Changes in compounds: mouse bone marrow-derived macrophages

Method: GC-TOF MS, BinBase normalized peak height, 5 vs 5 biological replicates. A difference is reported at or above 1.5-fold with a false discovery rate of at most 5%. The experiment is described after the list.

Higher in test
name	fold_change	consistent_replicates	q
Itaconic acid	26×	5/5	0.009
Fructose 1,6-bisphosphate	8.6×	5/5	4e-06
Putrescine	6.9×	5/5	0.007
Ornithine	5.6×	5/5	0.007
Fructose 6-phosphate	3.8×	5/5	0.007
Fructose 1-phosphate	3.8×	5/5	0.009
Nicotinamide	3.6×	5/5	0.01
Lactic acid	3.4×	5/5	0.007
Hexonic acid	2.8×	5/5	0.01
Uracil	2.5×	5/5	0.03
Isothreonic acid	2.2×	5/5	0.02
Urea	1.9×	5/5	0.009
Creatinine	1.9×	5/5	0.007
Fructose	1.8×	5/5	0.03
Glutathione	1.8×	5/5	0.01
Lysine	1.8×	5/5	0.01
2-Hydroxyglutaric acid	1.7×	5/5	0.02
Glucose 1-phosphate	1.6×	5/5	0.007
UDP-glucuronic acid	1.6×	5/5	0.05
Homoserine	1.5×	5/5	0.03

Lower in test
name	fold_change	consistent_replicates	q
Hypoxanthine	7.9×	5/5	0.01
myo-Inositol	2.6×	5/5	0.003
Pyridoxal 5'-phosphate	2.2×	5/5	0.04
Aspartic acid	2×	5/5	0.002
N-Acetylaspartic acid	2×	5/5	0.03
AMP	2×	5/5	0.02
Hexitol	1.9×	5/5	0.007

What differed: LPS (24 h) vs untreated, in Nos2 knockout. Bone marrow-derived macrophages from mice lacking Nos2, the gene for inducible nitric oxide synthase, were stimulated with 100 ng/mL lipopolysaccharide (LPS) or given PBS for 24 hours and profiled by GC-TOF mass spectrometry. Without Nos2, activated macrophages cannot make the large amounts of nitric oxide that normally inhibit mitochondrial respiration, so arginine remains available for other routes such as arginase.

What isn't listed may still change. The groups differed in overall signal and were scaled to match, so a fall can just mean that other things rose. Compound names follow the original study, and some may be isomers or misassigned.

Itaconic acid rises 25.5-fold, showing a strong inflammatory response even without nitric oxide production. Ornithine and putrescine, products of the arginase and polyamine route, rise 5.6- and 6.9-fold. Hypoxanthine falls by about 7.9-fold.